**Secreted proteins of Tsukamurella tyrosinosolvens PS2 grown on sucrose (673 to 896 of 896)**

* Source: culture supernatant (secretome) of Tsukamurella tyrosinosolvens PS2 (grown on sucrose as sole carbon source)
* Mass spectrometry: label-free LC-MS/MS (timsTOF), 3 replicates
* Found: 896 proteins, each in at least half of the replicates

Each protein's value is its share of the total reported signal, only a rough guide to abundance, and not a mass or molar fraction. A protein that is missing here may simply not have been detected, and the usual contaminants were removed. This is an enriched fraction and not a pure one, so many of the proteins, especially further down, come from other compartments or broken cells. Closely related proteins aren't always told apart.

| Rank | Gene or accession | Description | Abundance (ppm) |
| --- | --- | --- | --- |
| 673 | WP_068520953.1 | WP_068520953.1 peptidoglycan editing factor PgeF | 22 |
| 674 | WP_068524419.13-deoxy-7-phosphoheptulona | WP_068524419.1 3-deoxy-7-phosphoheptulonate synthase | 22 |
| 675 | WP_082809247.1 | WP_082809247.1 TIGR03089 family protein | 22 |
| 676 | WP_068525977.1 | WP_068525977.1 aspartate kinase | 22 |
| 677 | WP_068524682.1 | WP_068524682.1 MULTISPECIES: dCTP deaminase | 22 |
| 678 | WP_068523949.1 | WP_068523949.1 (3R)-hydroxyacyl-ACP dehydratase subunit HadA | 21 |
| 679 | WP_068526346.1 | WP_068526346.1 hydroxyisourate hydrolase | 21 |
| 680 | WP_068520488.1 | WP_068520488.1 MBL fold metallo-hydrolase | 21 |
| 681 | WP_068525178.1 | WP_068525178.1 pyridoxal 5-phosphate synthase lyase subunit PdxS | 21 |
| 682 | WP_068526253.1 | WP_068526253.1 R3H domain-containing nucleic acid-binding protein | 21 |
| 683 | WP_068524048.1 | WP_068524048.1 SRPBCC family protein | 21 |
| 684 | WP_068525390.1 | WP_068525390.1 aspartate/glutamate racemase family protein | 21 |
| 685 | WP_068521307.1 | WP_068521307.1 GTP-binding protein | 21 |
| 686 | WP_068521688.1 | WP_068521688.1 alpha/beta hydrolase | 21 |
| 687 | WP_068523445.13-hydroxyacyl-CoAdehydroge | WP_068523445.1 3-hydroxyacyl-CoA dehydrogenase NAD-binding domain-containing protein | 21 |
| 688 | WP_068520570.1 | WP_068520570.1 DUF1508 domain-containing protein | 21 |
| 689 | WP_068522667.1 | WP_068522667.1 30S ribosomal protein S17 | 21 |
| 690 | WP_068525112.1 | WP_068525112.1 peptide-methionine (R)-S-oxide reductase MsrB | 21 |
| 691 | WP_074850698.1 | WP_074850698.1 bifunctional pyr operon transcriptional regulator/uracil phosphoribosyltransferase PyrR | 20 |
| 692 | WP_068524432.1 | WP_068524432.1 acyl-ACP desaturase | 20 |
| 693 | WP_156508243.1 | WP_156508243.1 hypothetical protein | 20 |
| 694 | WP_068526566.1 | WP_068526566.1 aminotransferase class I/II-fold pyridoxal phosphate-dependent enzyme | 20 |
| 695 | WP_019202331.1 | WP_019202331.1 MULTISPECIES: 50S ribosomal protein L16 | 20 |
| 696 | WP_068522378.1 | WP_068522378.1 NAD(P)H-quinone dehydrogenase | 20 |
| 697 | WP_068525532.1 | WP_068525532.1 methylmalonyl-CoA mutase | 19 |
| 698 | WP_068522691.1 | WP_068522691.1 MULTISPECIES: 30S ribosomal protein S7 | 19 |
| 699 | WP_068522489.1 | WP_068522489.1 serpin family protein | 19 |
| 700 | WP_068526396.1 | WP_068526396.1 helicase HerA-like domain-containing protein | 19 |
| 701 | WP_068524895.1 | WP_068524895.1 SgcJ/EcaC family oxidoreductase | 19 |
| 702 | WP_068523769.1 | WP_068523769.1 aldo/keto reductase | 19 |
| 703 | WP_068522120.1 | WP_068522120.1 acid phosphatase | 19 |
| 704 | WP_068627159.1 | WP_068627159.1 enoyl-CoA hydratase/isomerase family protein | 19 |
| 705 | WP_068522679.1 | WP_068522679.1 CaiB/BaiF CoA-transferase family protein | 19 |
| 706 | WP_225535900.1 | WP_225535900.1 sigma 54-interacting transcriptional regulator | 19 |
| 707 | WP_068522761.1 | WP_068522761.1 aminodeoxychorismate lyase | 19 |
| 708 | WP_068520955.1 | WP_068520955.1 cell division protein FtsZ | 19 |
| 709 | WP_068520873.1 | WP_068520873.1 dihydroorotase | 18 |
| 710 | WP_068524983.1 | WP_068524983.1 bifunctional riboflavin kinase/FAD synthetase | 18 |
| 711 | WP_068526370.1 | WP_068526370.1 type I polyketide synthase | 18 |
| 712 | WP_175546305.1 | WP_175546305.1 phosphoribosylformylglycinamidine synthase subunit PurL | 18 |
| 713 | WP_068523944.1 | WP_068523944.1 polyprenyl synthetase family protein | 18 |
| 714 | WP_068522926.1 | WP_068522926.1 phosphomethylpyrimidine synthase ThiC | 17 |
| 715 | WP_068521955.1 | WP_068521955.1 excalibur calcium-binding domain-containing protein | 17 |
| 716 | WP_173677347.1 | WP_173677347.1 purine-nucleoside phosphorylase | 17 |
| 717 | WP_068523856.1 | WP_068523856.1 acyl-CoA dehydrogenase | 17 |
| 718 | WP_068526568.1 | WP_068526568.1 DUF6421 family protein | 17 |
| 719 | WP_068522765.1 | WP_068522765.1 phosphoribosylformylglycinamidine cyclo-ligase | 16 |
| 720 | WP_068523350.1 | WP_068523350.1 hypothetical protein | 16 |
| 721 | WP_068523168.1 | WP_068523168.1 isoleucine--tRNA ligase | 16 |
| 722 | WP_068524147.1 | WP_068524147.1 aldose 1-epimerase family protein | 16 |
| 723 | WP_068523549.1 | WP_068523549.1 exodeoxyribonuclease III | 15 |
| 724 | WP_068522902.1 | WP_068522902.1 gephyrin-like molybdotransferase Glp | 15 |
| 725 | WP_068522887.1 | WP_068522887.1 non-ribosomal peptide synthetase | 15 |
| 726 | WP_068521387.1 | WP_068521387.1 ribosome silencing factor | 15 |
| 727 | WP_068525336.1 | WP_068525336.1 LLM class F420-dependent oxidoreductase | 15 |
| 728 | WP_068522890.1 | WP_068522890.1 LLM class F420-dependent oxidoreductase | 15 |
| 729 | WP_068523194.1 | WP_068523194.1 C4-type zinc ribbon domain-containing protein | 15 |
| 730 | WP_013128004.1 | WP_013128004.1 MULTISPECIES: 50S ribosomal protein L14 | 15 |
| 731 | WP_156508210.1 | WP_156508210.1 translation initiation factor IF-2 | 15 |
| 732 | WP_068522835.1 | WP_068522835.1 crotonase/enoyl-CoA hydratase family protein | 14 |
| 733 | WP_102101070.1 | WP_102101070.1 hydroxymethylbilane synthase | 14 |
| 734 | WP_068521982.1 | WP_068521982.1 acyl-CoA dehydrogenase family protein | 14 |
| 735 | WP_068525052.1 | WP_068525052.1 DUF5997 family protein | 14 |
| 736 | WP_068524640.1 | WP_068524640.1 transcription termination factor Rho | 14 |
| 737 | WP_102102845.1 | WP_102102845.1 transglutaminase family protein | 14 |
| 738 | WP_068524301.1 | WP_068524301.1 family 1 encapsulin nanocompartment shell protein | 14 |
| 739 | WP_068524033.1 | WP_068524033.1 histidine phosphatase family protein | 13 |
| 740 | WP_068524732.1 | WP_068524732.1 molybdopterin-binding protein | 13 |
| 741 | WP_068526267.1 | WP_068526267.1 DUF3566 domain-containing protein | 13 |
| 742 | WP_068526210.1 | WP_068526210.1 TerD family protein | 13 |
| 743 | WP_068525616.1 | WP_068525616.1 cysteine--1-D-myo-inosityl 2-amino-2-deoxy-alpha-D-glucopyranoside ligase | 13 |
| 744 | WP_068525422.1 |  | 13 |
| 745 | WP_068521455.1 | WP_068521455.1 glutamate--tRNA ligase | 13 |
| 746 | WP_068526617.1 | WP_068526617.1 aldo/keto reductase family oxidoreductase | 13 |
| 747 | WP_068627308.1 | WP_068627308.1 hypothetical protein | 13 |
| 748 | WP_068524031.1 | WP_068524031.1 dihydroxyacetone kinase family protein | 13 |
| 749 | WP_068521033.1 | WP_068521033.1 MULTISPECIES: Lrp/AsnC ligand binding domain-containing protein | 13 |
| 750 | WP_068522565.1 | WP_068522565.1 tRNA (adenosine(37)-N6)-threonylcarbamoyltransferase complex ATPase subunit type 1 TsaE | 13 |
| 751 | WP_068523712.1 | WP_068523712.1 MULTISPECIES: CarD family transcriptional regulator | 12 |
| 752 | WP_068524955.1 | WP_068524955.1 proline--tRNA ligase | 12 |
| 753 | WP_068526093.1 | WP_068526093.1 acyl-CoA synthetase | 12 |
| 754 | WP_068526110.1 | WP_068526110.1 FAD-binding oxidoreductase | 12 |
| 755 | WP_231884483.1 | WP_231884483.1 Asp-tRNA(Asn)/Glu-tRNA(Gln) amidotransferase subunit GatA | 12 |
| 756 | WP_141660893.1 | WP_141660893.1 hypothetical protein | 12 |
| 757 | WP_068524657.1 | WP_068524657.1 F0F1 ATP synthase subunit B/delta | 12 |
| 758 | WP_068526450.1 | WP_068526450.1 glycoside hydrolase family 13 protein | 12 |
| 759 | WP_068522261.1 | WP_068522261.1 acyl-CoA dehydrogenase | 12 |
| 760 | WP_068523397.1 | WP_068523397.1 D-isomer specific 2-hydroxyacid dehydrogenase family protein | 12 |
| 761 | WP_068526048.1 | WP_068526048.1 Asp23/Gls24 family envelope stress response protein | 12 |
| 762 | WP_068520951.1 | WP_068520951.1 cell division protein SepF | 11 |
| 763 | WP_068521270.1 | WP_068521270.1 zinc-binding dehydrogenase | 11 |
| 764 | WP_068522938.1 | WP_068522938.1 thiazole synthase | 11 |
| 765 | WP_068525350.1 | WP_068525350.1 biotin synthase BioB | 11 |
| 766 | WP_068522503.1 | WP_068522503.1 response regulator transcription factor | 11 |
| 767 | WP_082809393.1 | WP_082809393.1 WYL domain-containing protein | 11 |
| 768 | WP_068524806.1 | WP_068524806.1 glycoside hydrolase family 3 C-terminal domain-containing protein | 11 |
| 769 | WP_082809285.1 | WP_082809285.1 molecular chaperone HtpG | 11 |
| 770 | WP_068525633.1 | WP_068525633.1 proteasome subunit beta | 11 |
| 771 | WP_068524216.1 | WP_068524216.1 bifunctional phosphoribosylaminoimidazolecarboxamide formyltransferase/IMP cyclohydrolase | 11 |
| 772 | WP_068521089.1 | WP_068521089.1 leucyl aminopeptidase | 11 |
| 773 | WP_068523151.1 | WP_068523151.1 pyruvate kinase | 11 |
| 774 | WP_068520714.1 | WP_068520714.1 Fe-S cluster assembly protein SufD | 10 |
| 775 | WP_141660990.1 | WP_141660990.1 SIMPL domain-containing protein | 10 |
| 776 | WP_068525876.1 | WP_068525876.1 diaminopimelate epimerase | 10 |
| 777 | WP_068524520.1 | WP_068524520.1 AMP-binding protein | 9.9 |
| 778 | WP_068525646.1 | WP_068525646.1 Xaa-Pro peptidase family protein | 9.7 |
| 779 | WP_068522593.1 | WP_068522593.1 LLM class flavin-dependent oxidoreductase | 9.7 |
| 780 | WP_255304268.1 | WP_255304268.1 prolyl oligopeptidase family serine peptidase | 9.6 |
| 781 | WP_082835064.1 | WP_082835064.1 NAD(P)/FAD-dependent oxidoreductase | 9.6 |
| 782 | WP_068526017.1 | WP_068526017.1 SRPBCC family protein | 9.4 |
| 783 | WP_068520795.1 | WP_068520795.1 hypothetical protein | 9.2 |
| 784 | WP_068524308.1 | WP_068524308.1 bifunctional UDP-N-acetylglucosamine diphosphorylase/glucosamine-1-phosphate N-acetyltransferase GlmU | 9.1 |
| 785 | WP_068526392.1 | WP_068526392.1 glutamate synthase-related protein | 9 |
| 786 | WP_068526270.1 | WP_068526270.1 MULTISPECIES: FAD-dependent oxidoreductase | 9 |
| 787 | WP_068524590.1 | WP_068524590.1 phosphomannomutase/phosphoglucomutase | 8.8 |
| 788 | WP_068522285.1 | WP_068522285.1 acyl-CoA carboxylase subunit beta | 8.7 |
| 789 | WP_068524885.1 | WP_068524885.1 ribosome maturation factor RimM | 8.7 |
| 790 | WP_068522213.1 | WP_068522213.1 MtrAB system response regulator MtrA | 8.7 |
| 791 | WP_231884487.1 | WP_231884487.1 biotin--[acetyl-CoA-carboxylase] ligase | 8.4 |
| 792 | WP_068523758.1 | WP_068523758.1 glucosamine-6-phosphate deaminase | 8.2 |
| 793 | WP_068520421.1 | WP_068520421.1 acetylornithine transaminase | 8.2 |
| 794 | WP_068524522.13-hydroxyisobutyratedehydr | WP_068524522.1 3-hydroxyisobutyrate dehydrogenase | 8.2 |
| 795 | WP_068522834.1 | WP_068522834.1 GNAT family N-acetyltransferase | 8.2 |
| 796 | WP_068522880.1 | WP_068522880.1 AMP-binding protein | 8.2 |
| 797 | WP_068524757.1 | WP_068524757.1 class I SAM-dependent methyltransferase | 8.1 |
| 798 | WP_068525491.13-oxoacyl-ACPreductaseFabG | WP_068525491.1 3-oxoacyl-ACP reductase FabG1 | 8.1 |
| 799 | WP_068524422.1 | WP_068524422.1 SDR family NAD(P)-dependent oxidoreductase | 7.9 |
| 800 | WP_068523655.1 | WP_068523655.1 dihydroneopterin aldolase | 7.8 |
| 801 | WP_068523596.1 | WP_068523596.1 DUF3151 domain-containing protein | 7.8 |
| 802 | WP_068522407.1 | WP_068522407.1 thymidine phosphorylase | 7.7 |
| 803 | WP_068525027.1 | WP_068525027.1 amino acid ABC transporter ATP-binding protein | 7.7 |
| 804 | WP_068521424.1 | WP_068521424.1 NAD(P)H-dependent glycerol-3-phosphate dehydrogenase | 7.5 |
| 805 | WP_068520512.1 | WP_068520512.1 excinuclease ABC subunit UvrB | 7.5 |
| 806 | WP_068521633.1 | WP_068521633.1 hypothetical protein | 7.3 |
| 807 | WP_068525062.1 | WP_068525062.1 UDP-glucose 4-epimerase GalE | 7.1 |
| 808 | WP_068526271.1 | WP_068526271.1 MULTISPECIES: cytochrome P450 | 7.1 |
| 809 | WP_068526394.1 | WP_068526394.1 oligoribonuclease | 7.1 |
| 810 | WP_173677396.1 | WP_173677396.1 DEAD/DEAH box helicase | 7 |
| 811 | WP_068520748.16-phosphogluconolactonase[ | WP_068520748.1 6-phosphogluconolactonase | 7 |
| 812 | WP_068524459.1 | WP_068524459.1 redox-regulated ATPase YchF | 6.6 |
| 813 | WP_068526317.1 | WP_068526317.1 MULTISPECIES: RND family transporter | 6.5 |
| 814 | WP_068523618.1 | WP_068523618.1 FAD-dependent oxidoreductase | 6.5 |
| 815 | WP_068525777.1 | WP_068525777.1 NAD(P)/FAD-dependent oxidoreductase | 6.5 |
| 816 | WP_068526320.1 | WP_068526320.1 hypothetical protein | 6.5 |
| 817 | WP_068525976.1 | WP_068525976.1 aspartate-semialdehyde dehydrogenase | 6.4 |
| 818 | WP_068525429.1 | WP_068525429.1 indole-3-glycerol phosphate synthase TrpC | 6.4 |
| 819 | WP_068525259.1 | WP_068525259.1 DUF885 domain-containing protein | 6.3 |
| 820 | WP_068523419.1 | WP_068523419.1 adenylate/guanylate cyclase domain-containing protein | 6.3 |
| 821 | WP_068523773.1 | WP_068523773.1 DinB family protein | 6.2 |
| 822 | WP_068524484.1 | WP_068524484.1 acryloyl-CoA reductase | 6.1 |
| 823 | WP_068524206.1 | WP_068524206.1 DUF4189 domain-containing protein | 5.8 |
| 824 | WP_082809371.1 | WP_082809371.1 M13-type metalloendopeptidase | 5.8 |
| 825 | WP_068524078.1 | WP_068524078.1 LLM class F420-dependent oxidoreductase | 5.7 |
| 826 | WP_074850652.1 | WP_074850652.1 translation initiation factor IF-3 | 5.7 |
| 827 | WP_082791441.1 | WP_082791441.1 NAD(P)-dependent alcohol dehydrogenase | 5.7 |
| 828 | WP_068523291.1 | WP_068523291.1 deoxyribose-phosphate aldolase | 5.7 |
| 829 | WP_156508262.1 | WP_156508262.1 hypothetical protein, partial | 5.6 |
| 830 | WP_068525858.1 | WP_068525858.1 malate dehydrogenase (quinone) | 5.4 |
| 831 | WP_068523185.1 | WP_068523185.1 glycine cleavage system aminomethyltransferase GcvT | 5.4 |
| 832 | WP_068521162.13-methyl-2-oxobutanoatehyd | WP_068521162.1 3-methyl-2-oxobutanoate hydroxymethyltransferase | 5.4 |
| 833 | WP_068524305.1 | WP_068524305.1 arsenate reductase (glutaredoxin) | 5.4 |
| 834 | WP_068524964.1 | WP_068524964.1 bifunctional oligoribonuclease/PAP phosphatase NrnA | 5.4 |
| 835 | WP_068524948.1 | WP_068524948.1 mycothione reductase | 5.3 |
| 836 | WP_068522388.1 | WP_068522388.1 phospho-sugar mutase | 5.3 |
| 837 | WP_068523824.1 | WP_068523824.1 porphobilinogen synthase | 5.2 |
| 838 | WP_068524597.1 | WP_068524597.1 adenosylhomocysteinase | 5.2 |
| 839 | WP_068522391.1 | WP_068522391.1 uracil phosphoribosyltransferase | 4.9 |
| 840 | WP_068520820.16 | WP_068520820.1 6,7-dimethyl-8-ribityllumazine synthase | 4.9 |
| 841 | WP_068520765.1 | WP_068520765.1 phosphoenolpyruvate carboxylase | 4.8 |
| 842 | WP_068626875.1 | WP_068626875.1 FAD-dependent oxidoreductase | 4.7 |
| 843 | WP_068524670.1 | WP_068524670.1 Re/Si-specific NAD(P)(+) transhydrogenase subunit alpha | 4.6 |
| 844 | WP_068523972.1 | WP_068523972.1 DNA-directed RNA polymerase subunit beta | 4.6 |
| 845 | WP_068525239.1 | WP_068525239.1 histidine--tRNA ligase | 4.3 |
| 846 | WP_068522397.1 | WP_068522397.1 primosomal protein | 4.3 |
| 847 | WP_068523499.1 | WP_068523499.1 S-(hydroxymethyl)mycothiol dehydrogenase | 4.3 |
| 848 | WP_068523377.1 | WP_068523377.1 long-chain-fatty-acid--AMP ligase FadD32 | 4.2 |
| 849 | WP_068522901.1 | WP_068522901.1 M20/M25/M40 family metallo-hydrolase | 4.1 |
| 850 | WP_068523514.13-oxoacyl-ACPreductase[Tsu | WP_068523514.1 3-oxoacyl-ACP reductase | 4 |
| 851 | WP_068522941.1 | WP_068522941.1 thiamine phosphate synthase | 3.9 |
| 852 | WP_068522882.1 | WP_068522882.1 SidA/IucD/PvdA family monooxygenase | 3.8 |
| 853 | WP_068521259.1 | WP_068521259.1 TetR family transcriptional regulator | 3.7 |
| 854 | WP_068524635.1 | WP_068524635.1 arginine--tRNA ligase | 3.6 |
| 855 | WP_068520425.1 | WP_068520425.1 N-acetyl-gamma-glutamyl-phosphate reductase | 3.5 |
| 856 | WP_068522563.1 | WP_068522563.1 4a-hydroxytetrahydrobiopterin dehydratase | 3.5 |
| 857 | WP_082809593.1 | WP_082809593.1 histidinol-phosphate transaminase | 3.5 |
| 858 | WP_068522519.1 | WP_068522519.1 GuaB3 family IMP dehydrogenase-related protein | 3.5 |
| 859 | WP_068526229.1 | WP_068526229.1 leucine--tRNA ligase | 3.4 |
| 860 | WP_068523622.1 | WP_068523622.1 O-succinylhomoserine sulfhydrylase | 3.4 |
| 861 | WP_068626861.1 | WP_068626861.1 alpha/beta hydrolase | 3.4 |
| 862 | WP_068520706.1 | WP_068520706.1 metal-sulfur cluster assembly factor | 3.4 |
| 863 | WP_225535550.1 | WP_225535550.1 ParA family protein | 3.2 |
| 864 | WP_068525063.1 | WP_068525063.1 metal-dependent transcriptional regulator | 3.2 |
| 865 | WP_068522030.1 | WP_068522030.1 zinc-dependent metalloprotease | 3.1 |
| 866 | WP_068522810.1 | WP_068522810.1 phosphoribosylformylglycinamidine synthase subunit PurQ | 3 |
| 867 | WP_068522762.1 | WP_068522762.1 folate-binding protein YgfZ | 3 |
| 868 | WP_068526625.1 | WP_068526625.1 succinic semialdehyde dehydrogenase | 2.9 |
| 869 | WP_068526252.1 | WP_068526252.1 ParA family protein | 2.7 |
| 870 | WP_082809399.1 | WP_082809399.1 UvrD-helicase domain-containing protein | 2.5 |
| 871 | WP_068521625.1 | WP_068521625.1 NAD-dependent DNA ligase LigA | 2.4 |
| 872 | WP_068520410.1 | WP_068520410.1 argininosuccinate lyase | 2.3 |
| 873 | WP_068525513.1 | WP_068525513.1 hypothetical protein | 2.2 |
| 874 | WP_068525488.1 | WP_068525488.1 MoxR family ATPase | 2.2 |
| 875 | WP_068526226.1 | WP_068526226.1 O-methyltransferase | 2.2 |
| 876 | WP_068525911.1 | WP_068525911.1 HAD family phosphatase | 2.1 |
| 877 | WP_082791460.1 | WP_082791460.1 DUF349 domain-containing protein | 2.1 |
| 878 | WP_068525478.1 | WP_068525478.1 VOC family protein | 1.9 |
| 879 | WP_068525447.1 | WP_068525447.1 tryptophan synthase subunit alpha | 1.7 |
| 880 | WP_068524248.1 | WP_068524248.1 UTP--glucose-1-phosphate uridylyltransferase | 1.5 |
| 881 | WP_068522521.1 | WP_068522521.1 IMP dehydrogenase | 1.5 |
| 882 | WP_068520897.13-dehydroquinatesynthase[T | WP_068520897.1 3-dehydroquinate synthase | 1.3 |
| 883 | WP_068523520.1 | WP_068523520.1 acyl-CoA dehydrogenase | 1.1 |
| 884 | WP_068523289.1 | WP_068523289.1 carbon-nitrogen hydrolase family protein | 1.1 |
| 885 | WP_068524856.1 | WP_068524856.1 cation-translocating P-type ATPase | 1.1 |
| 886 | WP_068525634.1 | WP_068525634.1 proteasome subunit alpha | 1 |
| 887 | WP_068523513.1 | WP_068523513.1 MaoC/PaaZ C-terminal domain-containing protein | 0.92 |
| 888 | WP_068524159.1 | WP_068524159.1 enoyl-CoA hydratase | 0.91 |
| 889 | WP_068520869.1 | WP_068520869.1 carbamoyl-phosphate synthase large subunit | 0.89 |
| 890 | WP_068520518.1 | WP_068520518.1 dephospho-CoA kinase | 0.83 |
| 891 | WP_068526600.1 | WP_068526600.1 Ig-like domain-containing protein | 0.76 |
| 892 | WP_068524823.1 | WP_068524823.1 DivIVA domain-containing protein | 0.56 |
| 893 | WP_068524407.1 | WP_068524407.1 cystathionine beta-synthase | 0.54 |
| 894 | WP_082809286.1 | WP_082809286.1 DUF364 domain-containing protein | 0.41 |
| 895 | WP_068525022.1 | WP_068525022.1 MULTISPECIES: recombinase RecA | 0.34 |
| 896 | WP_068524639.1 | WP_068524639.1 homoserine kinase | 0.33 |